**SYT15 (Synaptotagmin-15), Homo sapiens**

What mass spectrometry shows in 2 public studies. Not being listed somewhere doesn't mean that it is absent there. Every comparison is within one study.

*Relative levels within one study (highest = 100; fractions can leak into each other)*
- SK-BR-3 cells 100, BT-549 cells 41, HCC1187 cells 25, LCC2 cells 24, down to HCC1937 cells 18

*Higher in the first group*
- doxycycline-induced EWSR1-FLI1 knockdown vs untreated — human EW-22 Ewing sarcoma cells with doxycycline-inducible EWSR1-FLI1 shRNA — 1.7x (n=3)
- doxycycline-induced EWSR1-ERG knockdown vs untreated — human EW-3 Ewing sarcoma cells with doxycycline-inducible EWSR1-ERG shRNA — 1.6x (n=3)
- doxycycline-induced EWSR1-FLI1 knockdown vs untreated — human EW-7 Ewing sarcoma cells with doxycycline-inducible EWSR1-FLI1 shRNA — 1.6x (n=3)
- doxycycline-induced EWSR1-FLI1 knockdown vs untreated — human MHH-ES-1 Ewing sarcoma cells with doxycycline-inducible EWSR1-FLI1 shRNA — 1.7x (n=3)
- doxycycline-induced EWSR1-FLI1 knockdown vs untreated — human RD-ES Ewing sarcoma cells with doxycycline-inducible EWSR1-FLI1 shRNA — 1.6x (n=3)